# GNAT1 (Guanine nucleotide-binding protein G(t) subunit alpha-1) in Bos taurus [P04695]

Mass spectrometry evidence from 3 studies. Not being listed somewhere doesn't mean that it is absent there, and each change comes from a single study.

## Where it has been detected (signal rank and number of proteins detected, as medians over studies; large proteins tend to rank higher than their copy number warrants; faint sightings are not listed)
- cumulus cells: no. 690 of 2100 (1 study)

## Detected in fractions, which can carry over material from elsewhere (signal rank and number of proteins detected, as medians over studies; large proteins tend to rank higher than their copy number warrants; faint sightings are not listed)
- retinal rod outer segment discs, soluble fraction: no. 2 of 140 (1 study)
- rod outer segments, membranes: no. 11 of 2900 (1 study)
- retinal rod outer segment discs, membranes: no. 5 of 380 (1 study)